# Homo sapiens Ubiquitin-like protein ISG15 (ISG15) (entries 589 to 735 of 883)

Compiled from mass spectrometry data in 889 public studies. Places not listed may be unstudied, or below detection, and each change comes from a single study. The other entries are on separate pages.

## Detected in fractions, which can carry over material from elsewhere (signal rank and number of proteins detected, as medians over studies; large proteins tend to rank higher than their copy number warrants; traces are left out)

• IMR-90 cells, insoluble fraction [rank 2000 of 7300 (1 study)]

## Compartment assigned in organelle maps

• cytosol [U2OS cells, NCI-H1568 cells, SGBS preadipocytes, iPSC-CMs]
• dense cytosol [MRC-5 cells, fibroblasts]
• cytoplasm [MRC-5 cells, fibroblasts]

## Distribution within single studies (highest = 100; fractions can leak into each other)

• upper aerodigestive tract cancer cell lines 100, prostate cancer cell lines 69, pancreas cancer cell lines 59, urinary tract cancer cells 51, down to biliary tract cancer cell lines 15
• HBMEC/ciB cells plasma membrane 100, HBMEC/ciB cells crude membranes 91, hCMEC/D3 cells crude membranes 40, hCMEC/D3 cells plasma membrane 36
• BT-549 cells 100, HCC70 cells 82, HCC1187 cells 75, LCC2 cells 73, down to SK-BR-3 cells 26
• MDA-MB-231 cells 100, HCC1937 cells 84, MDA-MB-453 cells 77, BT-549 cells 53, down to HCC1599 cells 28
• RKO cells 100, HT-29 cells 39, induced pluripotent stem cells 16
• embryoid bodies 100, embryonic stem cells 48, foreskin fibroblasts 42
• SD-1 cells 100, SET-2 cells 67, KG-1 cells 53, MOLM-13 cells 52, down to EOL-1 cells 5
• SK-MEL-3 cells 100, RPMI-7951 cells 9, SH-4 cells 6, G-361 cells 4, down to A375 cells 1
• CCRF-SB cells 100, COG-LL-356h cells 93, MN-60 cells 89, TALL-104 cells 51, down to COG-LL-394h cells 10
• SU.86.86 cells 100, KYSE-270 cells 27, TT cells 18, COR-L24 cells 2
• 2102Ep cells 100, embryonic stem cells 48
• HUVEC 100, iPSC-derived endothelial cells 9, induced pluripotent stem cells 3
• HCT116 cells 100, RPE1 cells 45, U2OS cells 33, HEK293T cells 6
• Huh7 cells 100, HuH-6 cells 95, Hep3B cells 61, PLC/PRF/5 cells 58, down to SNU-387 cells 29
• MCF7 cells 100, NCI-H1975 cells 93, A431 cells 74, LPS141 cells 59, down to SK-MEL-2 cells 13
• HPAC cells 100, SW1990 cells 50, Panc 10.05 cells 25, AsPC-1 cells 12, down to PANC-1 cells 8
• GAMG cells 100, RKO cells 65, Jurkat cells 57, MCF7 cells 48, down to HEK293 cells 1
• Huh7 cells 100, Huh-6 cells 95, Hep3B cells 61, PLC/PRF/5 cells 58, down to PH5CM-LTb1 cells 27
• NCI-H1975 cells culture medium 100, NCI-H23 cells culture medium 51, NCI-H1437 cells culture medium 9
• GIN8 cells 100, GIN28 cells 42
• GIN8 cells membranes 100, GIN28 cells membranes 40, GIN31 cells membranes 25, astrocytes membranes 20
• KURAMOCHI cells 100, CaOV3 cells 36, A2780 cells 17, IGROV1 cells 14, down to JHOC-5 cells 5
• K562 cells 100, MOLM-16 cells 36, NOMO-1 cells 16
• BT-549 cells 100, MDA-MB-231 cells 65, MCF10A cells 2

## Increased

• PeS-9 (4 µM, 48 h) vs DMSO vehicle [human 22Rv1 prostate cancer cells]: 3.3x (n=3)
• 22Rv1 prostate cancer cells vs benign RWPE-1 cells, both in MEM [human 22Rv1 prostate cancer cells vs human RWPE-1 benign prostate epithelial cells]: 4.5x (n=3)
• IFNα (500 U/ml, 16 h) vs no IFNα, in V5-EGFP expressing cells [human A549 cells expressing doxycycline-induced V5-tagged proteins]: 890x (n=3)
• interferon alpha (500 U/mL, 16 h) vs untreated, in eGFP-expressing cells [human A549 cells with doxycycline-induced expression of a V5-tagged protein]: quantified only in eGFP IFN (n=3)
• bleomycin (60 ug/mL, 72 h) vs DMSO control [human A549 lung adenocarcinoma cells]: 5x (n=5)
• influenza A virus infection (18 h) vs mock [human A549 cells]: 11x (n=3)
• cisplatin vs dimethylformamide vehicle [human A549 lung carcinoma cells]: 3.5x (n=5)
• IFN-beta deltaS13 vs wild-type IFN-beta, both at 1x dose [human A549 lung epithelial cells carrying an ISG15-promoter Renilla reporter (AIR cells)]: 3.2x (n=3)
• nsp15 H235A EndoU mutant vs wild-type SARS-CoV-2 (48 h) [human stem cell-derived lung alveolar type II epithelial cells]: 4.2x (n=3)
• nsp15 H235A EndoU mutant vs wild-type SARS-CoV-2 (72 h) [human stem cell-derived lung alveolar type II epithelial cells]: 7.5x (n=3)
• nsp15 K290A EndoU mutant vs wild-type SARS-CoV-2 (72 h) [human stem cell-derived lung alveolar type II epithelial cells]: 8.8x (n=3)
• TGS1 knockdown vs control shRNA [human acute myeloid leukaemia cells]: 2.2x (n=3)
• Crohn's disease affected area vs control [ascending colon biopsies from pediatric patients]: 2x (n=32)
• ulcerative colitis affected area vs control [ascending colon biopsies from pediatric patients]: 1.8x (n=30)
• interferon-gamma vs untreated [immortalized fetal human astrocytes (SV40)]: 2x (n=3)
• EBV infection (2 days) vs uninfected [primary B cells isolated from human peripheral blood and cultured]: 2.4x (n=3)
• EBV infection (4 days) vs uninfected [primary B cells isolated from human peripheral blood and cultured]: 5x (n=3)
• EBV infection (7 days) vs uninfected [primary B cells isolated from human peripheral blood and cultured]: 5.8x (n=3)
• EBV infection (14 days) vs uninfected [primary B cells isolated from human peripheral blood and cultured]: 6.3x (n=3)
• EBV infection (28 days) vs uninfected [primary B cells isolated from human peripheral blood and cultured]: 8.6x (n=3)
• chronic granulomatous disease vs healthy [purified blood neutrophil granulocytes from humans]: 8.6x (n=5)
• COVID-19 patients vs healthy controls [high-abundance-protein-depleted serum from adult humans]: 3.5x (n=7)
• interferon gamma vs untreated [cultured human brain endothelial cells]: 3x (n=3)
• triple-negative breast tumor vs matched adjacent non-tumor tissue [surgically resected breast tissue from patients with triple-negative breast cancer]: 3.5x (n=9)
• SARS-CoV-2 infection vs mock, both vehicle-treated [primary normal human bronchial epithelial cells (NHBE) grown in culture]: 1.5x (n=6)
• KIF3A knockdown vs control siRNA [human BT-12 atypical teratoid/rhabdoid tumor cells]: 6.6x (n=4)
• BT-549 triple-negative breast cancer cells vs non-tumorigenic MCF-10A cells [human BT-549 breast cancer cells vs human MCF-10A breast epithelial cells]: 65x (n=9)
• RS-35d (20 µM, 24 h) vs DMSO vehicle [human BxPC-3 pancreatic ductal adenocarcinoma cells]: 8.5x (n=3)
• TNFa-mix vs untreated [human Caco-2 cells]: 3.9x (n=6)
• SARS-CoV-2 infection (24 h) vs mock [human Caco-2 cells]: 1.6x (n=3)
• SARS-CoV-2 infection (24 h) vs mock [human Calu-3 cells]: 1.3x (n=3)
• ancestral SARS-CoV-2 (3 days) vs UV-inactivated ancestral virus [human Calu-3 lung adenocarcinoma cells]: 4x (n=3)
• ancestral SARS-CoV-2 (3 days) vs not infected [human Calu-3 lung adenocarcinoma cells]: 4x (n=3)
• alpha variant SARS-CoV-2 (3 days) vs not infected [human Calu-3 lung adenocarcinoma cells]: 4.1x (n=3)
• ancestral SARS-CoV-2 (7 days) vs UV-inactivated ancestral virus [human Calu-3 lung adenocarcinoma cells]: 4.1x (n=3); this study has 2 more such comparisons
• 100 U interferon-beta vs vehicle at time point 6 [primary human CD4 T cells]: 3.3x (n=4)
• 1000 U interferon-beta vs vehicle at time point 6 [primary human CD4 T cells]: 2.9x (n=4)
• 100 U interferon-beta vs vehicle at time point 7 [primary human CD4 T cells]: 19x (n=4)
• 1000 U interferon-beta vs vehicle at time point 7 [primary human CD4 T cells]: 17x (n=4)
• TWS119 (7 µmol/L) vs DMSO [chronically stimulated human primary CD8+ T cells expanded in culture]: 1.6x (n=3)
• KIF3A knockdown vs control siRNA [human CHLA-266 atypical teratoid/rhabdoid tumor cells]: 2.5x (n=4)
• interferon gamma (600 ng/ml, 48 h) vs DMSO vehicle control [colorectal cancer patient-derived organoid cells expanded in culture]: 3.1x (n=3)
• 1% O2 vs 20% O2 for 7 days [primary human coronary artery endothelial cells cultured for 7 days]: 1.5x (n=5)
• Plasmax vs DMEM culture medium [human CRL-1620 brain cancer cells]: 3.6x (n=3)
• Plasmax vs EMEM culture medium [human CRL-1620 brain cancer cells]: 7.9x (n=3)
• influenza A virus infection vs mock [human cultured cells]: 14x (n=3)
• CHIP knockout vs wild type, both with DMSO [human cultured cell line]: 1.7x (n=3)
• Torin vs DMSO [cultured human cells (FamC set)]: 1.4x (n=4)
• STM METTL3 inhibitor vs DMSO [secreted proteins in conditioned medium of cultured human cells]: 1.7x (n=4)
• STM METTL3 inhibitor vs DMSO [cultured human cells]: 1.5x (n=4)
• LIN28B siRNA vs non-targeting control siRNA [human Daoy medulloblastoma cells]: 1.7x (n=3)
• embryoid body differentiation vs undifferentiated stem cells [embryoid bodies differentiated from human HS980 embryonic stem cells vs human HS980 embryonic stem cells]: 2.1x (n=3)
• DRESS vs healthy skin [pan-cytokeratin-positive keratinocytes laser-microdissected from FFPE skin biopsies of people]: quantified only in DRESS (n=5)
• toxic epidermal necrolysis vs healthy skin [pan-cytokeratin-positive keratinocytes laser-microdissected from FFPE skin biopsies of people]: quantified only in TEN (n=5)
• Barrett's esophagus vs normal esophagus [esophageal biopsies from humans]: 3.3x (n=5)
• doxycycline-induced EWSR1-ERG knockdown vs untreated [human EW-3 Ewing sarcoma cells with doxycycline-inducible EWSR1-ERG shRNA]: 2.1x (n=3)
• invasive carcinoma vs FOXJ1-negative epithelium [laser-microdissected epithelial cells from human fallopian tube lesions and high-grade serous carcinoma]: 3.9x (n=6)
• Sendai virus infection vs uninfected [subcellular fractions of human fibroblast cells]: 3.3x (n=3)
• Sendai virus (4 h) vs uninfected [human fibroblast cells]: 1.3x (n=2)
• Sendai virus (6 h) vs uninfected [human fibroblast cells]: 2.8x (n=2)
• Sendai virus (8 h) vs uninfected [human fibroblast cells]: 5.4x (n=2)
• HSV-1 infection 36 h vs 0 h [human gingival fibroblasts cultured in vitro]: 21x (n=3)
• HSV-1 infection 48 h vs 0 h [human gingival fibroblasts cultured in vitro]: 23x (n=3)
• HSV-1 infection 72 h vs 0 h [human gingival fibroblasts cultured in vitro]: 25x (n=3)
• interferon alpha-2b (100 units/mL, 24 h) vs untreated [patient-derived primary glioblastoma cell culture]: 8.1x (n=2)
• LAMP2A knockdown vs control [patient-derived human glioblastoma stem cells]: 3x (n=4)
• YRDC knockdown vs control knockdown, both in high threonine medium [human GSC456 glioblastoma stem cells]: 2.3x (n=4)
• IL-1β vs vehicle control [human HaCaT keratinocyte cell pellets]: 5.8x (n=5)
• TNF-α vs vehicle control [human HaCaT keratinocyte cell pellets]: 5.3x (n=5)
• USP18 knockout vs wild type, both treated with IFN [human HAP1 cells]: 6.3x (n=3)
• IFNα2a vs untreated, in USP18 knockout [human HAP1 cells]: quantified only in KO + IFN (n=3)
• IFNγ vs untreated [human HAP1 wild-type cells]: 4.9x (n=3)
• IFNγ vs untreated, in TAP2 knockout cells [human HAP1 TAP2 knockout cells]: 2.6x (n=3)
• CSC-enriched spheroids in serum-free 3D culture vs adherent parental cells in serum-containing medium [human HCT116 colorectal cancer cells]: 1.7x (n=3)
• hypoxia (1% O2, 1 week) vs normoxia (21% O2) [human HEK293 wild-type cells]: 2.3x (n=3)
• HCMV infection (48 h) vs mock, in wild-type cells [human HFF-1 foreskin fibroblasts]: 34x (n=4)
• HCMV infection (72 h) vs mock, in wild-type cells [human HFF-1 foreskin fibroblasts]: 19x (n=4)
• HCMV infection (48 h) vs mock, in ZAP knockout cells [human HFF-1 foreskin fibroblasts]: 34x (n=4)
• HCMV infection (72 h) vs mock, in ZAP knockout cells [human HFF-1 foreskin fibroblasts]: 19x (n=4)
• MVA infection with cytosine arabinoside (18 h) vs mock-infected [human HFFF-TERT telomerase-immortalised foreskin fibroblasts]: 2.7x (n=2)
• heat-inactivated MVA (18 h) vs mock-infected [human HFFF-TERT telomerase-immortalised foreskin fibroblasts]: 23x (n=2)
• venetoclax-azacitidine resistant subline vs parental [human HL-60 acute myeloid leukemia cells]: 4.5x (n=4)
• Torin2 (24 h) vs DMSO [human HMC3 microglial cells]: 2.6x (n=3)
• LYN knockout vs wild type [secreted proteins in serum-free conditioned medium of human HS-5 bone marrow stromal cells]: 7x (n=3)
• miR-940 overexpression vs control pre-miR transfection [human HT-1080 fibrosarcoma cells]: 1.5x (n=4)
• ionizing radiation-induced senescence vs proliferating cells [human hTERT RPE-1 retinal pigment epithelial cells]: 3.9x (n=4)
• MERS-CoV infection (24 h) vs mock [human Huh7 hepatoma cells]: 1.4x (n=3)
• interferon gamma vs untreated [cultured human umbilical vein endothelial cells]: 3.9x (n=3)
• day 7 vs day 0 of differentiation [human imBMEP-A immortalized bone marrow erythroid progenitor cells]: 67x (n=8)
• Inflachromene (5 days) vs untreated [proliferative early-passage human IMR90 lung fibroblasts]: 1.9x (n=3)
• Ngn2-induced neurons (18 days) vs hiPSCs [human hiPSC-derived Ngn2-induced neurons vs human hiPSCs]: 4x (n=2)
• JC polyomavirus infection (day 14) vs mock infection [small extracellular vesicles from the supernatant of human iPSC-derived astrocytes]: quantified only in JCPyV D14 (n=4)
• TNFα and IL-1β stimulation (14 days) vs unstimulated [small extracellular vesicles from the supernatant of human iPSC-derived astrocytes]: 2.6x (n=5)
• pro-fibrotic conditions (no bFGF, higher seeding density) vs control (bFGF) [decellularized extracellular matrix deposited by iPSC-derived cardiac fibroblasts]: 7.5x (n=3)
• MYC-CCNT1 modRNA vs mock transfection, 48 h [human pluripotent stem cell-derived 2D cardiomyocytes]: 2.7x
• day 17 of differentiation vs day 0 [human induced pluripotent stem cells differentiated into keratinocytes in culture]: 4.7x (n=5)
• passage 0 vs day 17 of differentiation [human induced pluripotent stem cells differentiated into keratinocytes in culture]: 7.1x (n=5)
• IFNγ plus LPS (48 h) vs untreated [macrophages differentiated from human induced pluripotent stem cells]: 3.1x (n=3)
• IFNγ plus LPS vs IL-4 (48 h) [macrophages differentiated from human induced pluripotent stem cells]: 3.4x (n=3)
• LPS (6 h) vs unstimulated [human iPSC-derived macrophages (KOLF2 line) differentiated in culture]: 2.1x (n=3)
• LPS (24 h) vs unstimulated [human iPSC-derived macrophages (KOLF2 line) differentiated in culture]: 2.5x (n=3)
• day 3 vs day 0 of doxycycline-induced NGN3 differentiation [human NGN3-inducible iPSC-derived neurons (NGN3m line) differentiated in culture]: 1.6x (n=3)
• day 4 of differentiation vs day 0 iPSCs [human Ff-I01 iPSCs differentiated into hepatocyte-like cells in 2D culture]: 1.6x (n=2)
• day 17 of differentiation vs day 0 iPSCs [human Ff-I01 iPSCs differentiated into hepatocyte-like cells in 2D culture]: 3.1x (n=2)
• day 21 of differentiation vs day 0 iPSCs [human Ff-I01 iPSCs differentiated into hepatocyte-like cells in 2D culture]: 21x (n=3)
• basal-out suspension culture vs Matrigel culture, both in differentiation medium for 6 days [human jejunal enteroids derived from adult stem cells]: 8.5x (n=4)
• apical-out suspension culture vs Matrigel culture, both in differentiation medium for 6 days [human jejunal enteroids derived from adult stem cells]: 22x (n=4)
• CTL019 CAR-T cells (3 days) vs no CAR-T cells, non-targeting control [human JeKo-1 mantle cell lymphoma cells with CRISPR activation]: 1.8x (n=3)
• erdafitinib-resistant vs parental [human JMSU1 bladder cancer cells]: 2.3x (n=3)
• day 34 vs day 22 of differentiation [kidney organoids differentiated from human induced pluripotent stem cells]: 2.1x (n=3)
• differentiation day 2 (48 h) vs proliferating myoblasts (day -1) [immortalized human KM155C25 skeletal muscle satellite cells]: 1.6x (n=3)
• differentiation day 3 (72 h) vs proliferating myoblasts (day -1) [immortalized human KM155C25 skeletal muscle satellite cells]: 2.4x (n=3)
• differentiation day 4 (96 h) vs proliferating myoblasts (day -1) [immortalized human KM155C25 skeletal muscle satellite cells]: 4.8x (n=3)
• interferon gamma vs untreated [cultured human liver endothelial cells]: 3.9x (n=3)
• MALAT1 knockdown vs negative control [human LM3 hepatocellular carcinoma cells]: 2x (n=3)
• LNCaP prostate cancer cells vs benign RWPE-1 cells, both in MEM [human LNCaP prostate cancer cells vs human RWPE-1 benign prostate epithelial cells]: 2.4x (n=3)
• M1 macrophages vs monocytes [monocyte-derived myeloid cells from healthy human blood donors vs monocytes from healthy human blood donors]: 4.9x (n=3)
• TGF-β1 (10 days) vs untreated [human MCF10A cells]: 1.7x (n=2)
• CDS2 knockout vs control sgRNA [human MCF7 breast cancer cells]: 3.3x (n=4)